== Macaca mulatta ARG1, Arginase ==

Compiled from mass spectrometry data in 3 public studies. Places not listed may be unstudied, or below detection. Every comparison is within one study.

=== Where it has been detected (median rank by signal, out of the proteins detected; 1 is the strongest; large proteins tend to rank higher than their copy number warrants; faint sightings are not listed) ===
- seminal plasma [#960 of 1600 (1 study)]
- facial skin [#1700 of 3400 (1 study)]
- skin of back [#2200 of 5300 (1 study)]

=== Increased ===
- albumin-depleted amniotic fluid from pregnant rhesus macaques | gestation day 110 vs day 85 | 3.3× (n=7)
- albumin-depleted amniotic fluid from pregnant rhesus macaques | gestation day 135 vs day 85 | 4.7× (n=7)